## CHP1 Calcineurin B homologous protein 1, Homo sapiens (entries 1 to 279 of 838)

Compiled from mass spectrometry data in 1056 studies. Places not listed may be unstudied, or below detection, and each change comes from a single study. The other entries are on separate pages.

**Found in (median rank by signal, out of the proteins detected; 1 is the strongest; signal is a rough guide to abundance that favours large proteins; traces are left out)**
glioblastoma primary cells  rank 210 of 3200 (1 study)
jejunal enterocytes  rank 450 of 6200 (1 study)
urothelial tumor cells  rank 410 of 3700 (1 study)
jejunal enteroids  rank 650 of 6700 (1 study)
SU.86.86 cells  rank 720 of 7900 (1 study)
jejunal mucosa  rank 670 of 6400 (1 study)
urothelial tumoroids  rank 540 of 3800 (1 study)
2-cell embryo  rank 720 of 6100 (1 study)
H460 cells  rank 540 of 3000 (1 study)
colon cancer cells  rank 810 of 6100 (1 study)
temporal artery  rank 700 of 4200 (1 study)
bile duct  rank 750 of 4600 (1 study)
blastocyst  rank 870 of 5800 (1 study)
1321N1 cells  rank 1200 of 11000 (1 study)
Huh1 cells  rank 900 of 5900 (2 studies, 510 to 1300)
EBC-1 cells  rank 830 of 5000 (2 studies, 230 to 1400)
lung microvascular endothelial cells  rank 820 of 4600 (1 study)
germinal vesicle oocytes  rank 940 of 6000 (1 study)
OE19 cells  rank 710 of 3200 (1 study)
occipital artery  rank 830 of 4200 (1 study)
OV231 cells  rank 1100 of 7200 (1 study)
meningioma  rank 620 of 2100 (1 study)
N/TERT-1 keratinocytes  rank 1100 of 6900 (1 study)
Huh7 cells (Homo sapiens with Dengue virus)  rank 590 of 1800 (1 study)
U-87 MG cells  rank 1200 of 7400 (3 studies, 410 to 1400)
hESC-derived organoids  rank 1200 of 7200 (1 study)
cholangiocytes  rank 1200 of 7500 (1 study)
Purkinje cells  rank 820 of 3400 (1 study)
MEL202 R625G-DEG cells  rank 1300 of 7900 (1 study)
duodenum  rank 530 of 1300 (2 studies, 400 to 650)
double-positive cells  rank 1100 of 5800 (1 study)
PEO1 cells  rank 1200 of 6300 (1 study)
proximal tubular epithelial cells  rank 1200 of 6400 (1 study)
SK-MEL-28 cells  rank 1200 of 7000 (2 studies, 1000 to 1400)
neurons  rank 1100 of 5800 (1 study)
GP2d cells  rank 1200 of 6200 (1 study)
kidney tubulointerstitium  rank 1200 of 6800 (1 study)
H441 cells  rank 1300 of 7600 (3 studies, 1100 to 1800)
HSMM-C3 cells  rank 970 of 4100 (1 study)
microglia  rank 1300 of 7200 (1 study)
SNU-387 cells  rank 1200 of 6300 (2 studies, 460 to 2000)
monocyte-derived macrophages  rank 1000 of 4300 (9 studies, middle half 750 to 1200)
A549 cells (Homo sapiens with Influenza A virus)  rank 1300 of 7100 (4 studies, 1200 to 1800)
sputum  rank 810 of 2600 (1 study)
Huh7 cells (Homo sapiens with SARS coronavirus)  rank 1300 of 6500 (1 study)
H1299 cells  rank 1400 of 7300 (3 studies, 1200 to 1800)
endothelial cells  rank 1100 of 4300 (1 study)
SCC-25 cells  rank 920 of 3300 (1 study)
hepatocyte-like cells  rank 930 of 3300 (1 study)
GAMG cells  rank 1400 of 7000 (2 studies, 1100 to 1600)
astrocytes (Homo sapiens with Severe acute respiratory syndrome coronavirus 2)  rank 1200 of 5600 (1 study)
HSC-6 cells  rank 940 of 3200 (1 study)
JSQ-3 cells  rank 950 of 3300 (1 study)
SCC61 cells  rank 960 of 3300 (1 study)
EGI-1 cells  rank 1300 of 5800 (1 study)
astrocytes (Homo sapiens with Human immunodeficiency virus 1 with Severe acute respiratory syndrome coronavirus 2)  rank 1200 of 5600 (1 study)
Huh7 cells (Homo sapiens with Severe acute respiratory syndrome coronavirus 2)  rank 1300 of 5900 (2 studies)
telencephalic organoids  rank 1300 of 5900 (1 study)
amniotic fluid cells  rank 880 of 2700 (1 study)
glioblastoma stem cells  rank 920 of 2900 (2 studies, 590 to 1300)
esophagus  rank 1300 of 5800 (3 studies, 1000 to 1600)
skeletal muscle fibers  rank 730 of 1800 (3 studies, 690 to 1600)
brain microvascular endothelial cells  rank 1200 of 4900 (5 studies, 920 to 1500)
Huh7 cells (Homo sapiens with Zika virus)  rank 730 of 1800 (1 study)
blood neutrophils  rank 1100 of 3800 (9 studies, middle half 840 to 1300)
substantia nigra  rank 1000 of 3400 (2 studies, 900 to 1100)
H1944 cells  rank 900 of 2700 (1 study)
iris  rank 920 of 2800 (1 study)
internal thoracic artery endothelial cells  rank 960 of 3000 (1 study)
SK-MEL-147 cells  rank 1600 of 8000 (1 study)
HMC3 cells  rank 1600 of 8100 (2 studies, 800 to 2400)
hepatic stellate cells  rank 1400 of 6400 (1 study)
SKOV3-IP1 cells  rank 1400 of 6300 (1 study)
HBLAK cells  rank 880 of 2400 (1 study)
glioma stem cells  rank 1500 of 7000 (3 studies, 860 to 3000)
Hs 578T cells  rank 1400 of 5800 (1 study)
IMR-90 cells  rank 1600 of 7500 (1 study)
left ventricle  rank 1300 of 5000 (5 studies, 1000 to 1700)
gingival epithelial cells  rank 610 of 1100 (1 study)
skin organoid epidermis  rank 1500 of 7100 (1 study)
HCT-15 cells  rank 1400 of 5900 (2 studies, 480 to 2300)
granulosa cells  rank 1200 of 4000 (4 studies, 910 to 1300)
HT-1080 cells  rank 1300 of 5000 (5 studies, 570 to 2100)
lung adenocarcinoma cells  rank 1600 of 7100 (2 studies, 1500 to 1600)
SQ20B cells  rank 1100 of 3200 (1 study)
trigeminal ganglion  rank 890 of 2300 (1 study)
HFF-1 cells (Homo sapiens with Human betaherpesvirus 5)  rank 1300 of 5100 (1 study)
Huh7 cells  rank 1600 of 7200 (11 studies, middle half 1000 to 1900)
interventricular septum  rank 1400 of 5400 (1 study)
KYSE-270 cells  rank 1700 of 8300 (1 study)
heart  rank 1000 of 2800 (5 studies, 770 to 1800)
umbilical vein endothelial cells  rank 1500 of 5900 (3 studies, 1200 to 2400)
293T cells  rank 1700 of 7600 (1 study)
OECM-1 cells  rank 1600 of 6700 (1 study)
mobilized peripheral blood CD34+ cells  rank 1800 of 8300 (1 study)
RH36 cells  rank 1300 of 4300 (1 study)
BT-20 cells  rank 1500 of 6000 (2 studies, 1100 to 1900)
Huh7 cells (Homo sapiens with Poliovirus)  rank 820 of 1800 (1 study)
skin mast cells  rank 1100 of 2900 (1 study)
MNT-1 cells  rank 1500 of 5800 (2 studies, 1400 to 1500)
adipose tissue mast cells  rank 1100 of 3000 (1 study)
pericytes (Homo sapiens with Human immunodeficiency virus 1 with Severe acute respiratory syndrome coronavirus 2)  rank 1600 of 6500 (1 study)
IGROV1 cells  rank 1400 of 5200 (1 study)
A431 cells  rank 1700 of 7900 (3 studies, 1500 to 2200)
leukemic stem/progenitor cells  rank 1700 of 7800 (1 study)
iPSC-derived cardiomyocytes  rank 1500 of 6000 (5 studies, 1200 to 2500)
143B cells  rank 1300 of 4500 (1 study)
293T cells (Homo sapiens with Severe acute respiratory syndrome coronavirus 2)  rank 1700 of 7600 (1 study)
bronchial epithelial cells (Homo sapiens with Severe acute respiratory syndrome-related coronavirus)  rank 1500 of 5400 (1 study)
intestine  rank 1000 of 2600 (1 study)
skin-derived mast cells  rank 1300 of 4100 (1 study)
NCI-H23 cells  rank 1500 of 5400 (2 studies)
MDA-MB-231-LM2 cells  rank 1500 of 5600 (1 study)
bronchial epithelial cells (Homo sapiens with Severe acute respiratory syndrome coronavirus 2)  rank 1500 of 5400 (1 study)
DU145 cells  rank 1600 of 6200 (2 studies, 1500 to 1700)
NCI-H2030 cells  rank 1500 of 5600 (2 studies, 1000 to 2000)
pericytes (Homo sapiens with Severe acute respiratory syndrome coronavirus 2)  rank 1600 of 6500 (1 study)
right atrium  rank 1500 of 5200 (2 studies)
CuFi-5 cells  rank 1200 of 3700 (1 study)
entorhinal cortex  rank 1400 of 4800 (1 study)
dermal microvascular endothelial cells  rank 1700 of 6700 (2 studies, 1400 to 2000)
GSC456 glioblastoma stem cells  rank 1700 of 7000 (1 study)
ileal surface epithelium  rank 680 of 1100 (1 study)
MDA-MB-436 cells  rank 840 of 1600 (1 study)
Calu-3 cells  rank 1800 of 7400 (2 studies, 1300 to 2300)
HEK293A cells  rank 1400 of 4400 (1 study)
induced hepatocytes  rank 1600 of 5900 (1 study)
SKM-1 cells  rank 1600 of 6000 (1 study)
A549-ACE2 cells (Homo sapiens with Severe acute respiratory syndrome-related coronavirus)  rank 1600 of 5700 (1 study)
ReN-derived astrocytes  rank 1000 of 2300 (1 study)
heart left ventricle  rank 1400 of 4300 (4 studies, 970 to 1700)
kidney  rank 1200 of 3200 (7 studies, 700 to 3100)
A375R cells  rank 1600 of 5600 (1 study)
left atrium  rank 1600 of 5300 (1 study)
H1975 cells  rank 1200 of 3000 (1 study)
LPS141 cells  rank 1800 of 6600 (1 study)
451Lu cells  rank 1400 of 4000 (1 study)
placenta barrier model  rank 1800 of 7000 (1 study)
mature monocyte-derived dendritic cells (Homo sapiens with human herpesvirus 1)  rank 1300 of 3800 (1 study)
A549 cells  rank 1700 of 6300 (26 studies, middle half 1400 to 2200)
T-REx-293 cells  rank 1800 of 7100 (2 studies, 1600 to 2100)
brain  rank 1500 of 4700 (5 studies, 1300 to 2700)
hepatic progenitor cells  rank 1300 of 3400 (1 study)
valve interstitial cells  rank 1900 of 7600 (1 study)
prostate cancer cells  rank 1500 of 4500 (4 studies, 850 to 2800)
monocyte-derived mature dendritic cells  rank 1400 of 3900 (1 study)
LS180 cells  rank 2300 of 11000 (1 study)
CD4+ T cells  rank 2000 of 7700 (2 studies, 1900 to 2000)
SNU-C5 cells (Homo sapiens with Escherichia coli)  rank 2100 of 9100 (1 study)
gastric cancer cell lines  rank 1900 of 7500 (1 study)
neutrophils  rank 1200 of 3100 (4 studies, 590 to 1500)
SGBS preadipocytes  rank 1200 of 2600 (1 study)
OVCAR-3 cells  rank 1900 of 7300 (3 studies, 910 to 2800)
parietal cortex  rank 1400 of 3700 (1 study)
JJN-3 cells  rank 2100 of 8400 (1 study)
HBEC3-KT cells  rank 1500 of 4600 (1 study)
prefrontal cortex  rank 2100 of 8500 (1 study)
astrocytes  rank 1600 of 4800 (2 studies, 1500 to 1600)
colon goblet cells  rank 1900 of 6800 (1 study)
PSN1 cells  rank 2200 of 8900 (1 study)
SaOS-2 cells  rank 1700 of 5400 (2 studies, 1300 to 2000)
SNU-C5 cells  rank 2000 of 8000 (1 study)
monocyte-derived mature dendritic cells (Homo sapiens with Human alphaherpesvirus 1)  rank 1400 of 3900 (1 study)
HFF-1 cells  rank 1600 of 4700 (4 studies, 1500 to 2000)
kidney cortex  rank 1600 of 4600 (2 studies, 1400 to 1700)
stem cell-derived islets  rank 1600 of 4700 (1 study)
WM239A cells  rank 2000 of 7200 (1 study)
pancreatic cancer cells  rank 1900 of 7000 (2 studies, 1500 to 2300)
A549-hACE2 cells  rank 1900 of 6700 (1 study)
limbal epithelial stem cells  rank 1500 of 4100 (1 study)
aortic smooth muscle cells  rank 1700 of 5300 (1 study)
SK-N-BE(2) cells  rank 1900 of 6600 (2 studies)
MFM223 and MDA-MB-231 cells  rank 1900 of 6900 (1 study)
perirhinal cortex  rank 1600 of 4900 (1 study)
pluripotent stem cells  rank 1700 of 5600 (1 study)
U251 cells  rank 1600 of 4500 (2 studies, 1000 to 2100)
pheochromocytoma cells  rank 1400 of 3600 (1 study)
mature monocyte-derived dendritic cells  rank 1400 of 3800 (1 study)
KCNR cells  rank 2200 of 8700 (1 study)
H4 cells  rank 1700 of 5100 (1 study)
myospheres  rank 1200 of 2500 (1 study)
cultured adipocytes  rank 1800 of 6000 (1 study)
cortical organoids  rank 1600 of 4900 (3 studies, 1600 to 2400)
coronary artery endothelial cells  rank 1600 of 4700 (3 studies, 750 to 2700)
HaCaT cells  rank 1800 of 5800 (5 studies, 840 to 2500)
MelJuSo cells  rank 1700 of 5000 (2 studies, 1600 to 1700)
CA1 region of hippocampus  rank 1700 of 5300 (1 study)
A549-hACE2 cells (Homo sapiens with Severe acute respiratory syndrome coronavirus 2)  rank 1900 of 6700 (1 study)
HMEC-1 cells  rank 1400 of 3300 (1 study)
MDA-MB-415 cells  rank 1500 of 4000 (1 study)
NT2 cells  rank 1900 of 6100 (2 studies, 1200 to 2500)
SK-MEL-239 cells  rank 1600 of 4700 (1 study)
synovial fibroblasts  rank 1500 of 4100 (2 studies, 790 to 2300)
MDA-MB-231 cells  rank 1600 of 4500 (33 studies, middle half 1300 to 2200)
kidney tubular epithelial cells  rank 2300 of 9200 (1 study)
BJ-5ta cells  rank 1900 of 6400 (1 study)
muscle-tendon tissue  rank 1300 of 3000 (1 study)
HPAF-II cells  rank 1500 of 3800 (2 studies, 1300 to 1700)
RD cells  rank 2100 of 7700 (2 studies, 1400 to 2900)
intestinal organoid monolayers (Homo sapiens with microbial community)  rank 1900 of 6300 (1 study)
macrophages  rank 1500 of 3600 (2 studies, 1000 to 1900)
myocardium  rank 1300 of 2800 (1 study)
monocyte-derived mature dendritic cells (Homo sapiens with Human alphaherpesvirus 2)  rank 1500 of 3900 (1 study)
A375 cells  rank 1900 of 5800 (13 studies, middle half 1200 to 2600)
1BR3-hTERT cells  rank 2100 of 7400 (1 study)
stem cell-derived cerebral organoids  rank 1800 of 5600 (1 study)
A549 cells (Homo sapiens with Influenza B virus)  rank 1800 of 5300 (1 study)
SK-BR-3 cells  rank 1800 of 5600 (3 studies, 1600 to 2500)
retinal pigment epithelium  rank 2100 of 7100 (1 study)
Mast97 cells  rank 2300 of 8700 (1 study)
neural stem cells  rank 2300 of 8400 (2 studies, 1700 to 2800)
keratinocytes  rank 1600 of 4200 (5 studies, 940 to 2600)
SK-OV-3 cells  rank 1600 of 3900 (5 studies, 1100 to 2300)
BEAS-2B cells  rank 1800 of 5100 (2 studies, 1600 to 2000)
type 2 skeletal muscle fibers  rank 1100 of 1900 (1 study)
HCT116 cells  rank 1800 of 5400 (30 studies, middle half 1600 to 2500)
K562 cells  rank 2000 of 6000 (20 studies, middle half 1600 to 2700)
cancer cell lines  rank 2100 of 6900 (2 studies)
pancreas  rank 1900 of 5400 (2 studies, 1600 to 2100)
BeWo b30 cells  rank 1600 of 4000 (1 study)
dermal lymphatic endothelial cells  rank 1700 of 4600 (1 study)
BxPC-3 cells  rank 1500 of 3300 (3 studies, 1400 to 1500)
Panc-1 cells  rank 2100 of 6600 (5 studies, 1700 to 3400)
SK-N-BE(2) cells (Homo sapiens with Human alphaherpesvirus 3)  rank 1900 of 5600 (1 study)
mature monocyte-derived dendritic cells (Homo sapiens with human herpesvirus 2)  rank 1600 of 3800 (1 study)
LNCaP AI cells  rank 2100 of 6700 (1 study)
kidney tubules  rank 1800 of 5000 (1 study)
HUVEC  rank 2000 of 6300 (6 studies, 600 to 3700)
AC16 cells  rank 2100 of 6500 (2 studies, 1500 to 2600)
JHOC-5 cells  rank 2100 of 6900 (2 studies, 2000 to 2300)
MIA PaCa-2 cells  rank 2000 of 6100 (9 studies, middle half 920 to 2100)
pericytes  rank 2100 of 6500 (1 study)
Capan-2 cells  rank 1300 of 2400 (3 studies, 1200 to 1500)
cerebellum  rank 1500 of 3300 (3 studies, 1400 to 1800)
right atrial appendage  rank 1600 of 3900 (1 study)
blood outgrowth endothelial cells  rank 2400 of 8300 (1 study)
SK-MEL-2 cells  rank 2100 of 6600 (1 study)
HT-29 cells  rank 2400 of 8300 (4 studies, 1100 to 3500)
MAST109 cells  rank 2400 of 8700 (1 study)
MCF7-TR cells  rank 1500 of 3100 (1 study)
kidney endothelial cells  rank 2400 of 8500 (1 study)
iPSC-derived podocytes  rank 1500 of 3400 (1 study)
OV81.2 cells  rank 2200 of 7200 (1 study)
enteroids  rank 2100 of 6300 (1 study)
ChiPS4 cells  rank 1600 of 3900 (1 study)
endometrium  rank 1700 of 4000 (1 study)
melanoma tumor  rank 1400 of 2700 (1 study)
cardiac endothelial cells  rank 2400 of 8400 (1 study)
aortic endothelial cells  rank 2100 of 6100 (2 studies, 1200 to 2900)
naive pluripotent stem cells  rank 1700 of 4300 (1 study)
ARPE-19 cells  rank 2400 of 8300 (1 study)
PC-3 cells  rank 2200 of 6600 (8 studies, middle half 1900 to 2500)
trophoblast stem cells  rank 1900 of 5200 (2 studies, 1500 to 2300)
A549-ACE2 cells (Homo sapiens with Severe acute respiratory syndrome coronavirus 2)  rank 1900 of 5400 (2 studies, 1600 to 2300)
rectal cancer  rank 1700 of 4000 (1 study)
stratum corneum  rank 1600 of 3500 (1 study)
iPSC-derived microglia  rank 2100 of 6500 (3 studies, 1200 to 2600)
medulla oblongata  rank 1400 of 2900 (1 study)
meninges  rank 1500 of 3100 (1 study)
HPNE cells  rank 1900 of 4900 (1 study)
MOLM-13 cells  rank 1800 of 4800 (4 studies, 860 to 2600)
left ventricle myocardium  rank 1400 of 2700 (2 studies, 1300 to 1500)
A549-ACE2 cells  rank 2000 of 5400 (2 studies, 1600 to 2300)
foreskin fibroblasts  rank 1900 of 5100 (2 studies, 1600 to 2200)
A549 cells (Homo sapiens with Severe acute respiratory syndrome coronavirus 2)  rank 1700 of 4100 (4 studies, 1100 to 3100)
skeletal muscle myotubes  rank 1600 of 3400 (2 studies, 1500 to 1700)
ileum  rank 1600 of 3500 (1 study)
KG-1 cells  rank 2100 of 6000 (1 study)
cancer-associated fibroblasts  rank 2200 of 6700 (2 studies, 2100 to 2300)
MD55A3 cells  rank 2400 of 7700 (1 study)
lung endothelial cells  rank 2500 of 8500 (1 study)
giant cell tumor of bone cells  rank 2300 of 7000 (1 study)
Ewing sarcoma cells  rank 2300 of 7300 (1 study)
T47D cells  rank 2000 of 5600 (5 studies, 680 to 3600)
SUM159PT cells  rank 2000 of 5600 (6 studies, 540 to 2800)
THP-1 cells (Homo sapiens with Semliki Forest virus)  rank 1900 of 4900 (1 study)
soleus muscle  rank 1900 of 4700 (2 studies, 1600 to 2100)
hippocampus  rank 1900 of 5000 (2 studies, 1900 to 2000)
NCI-H1975 cells  rank 2400 of 7900 (1 study)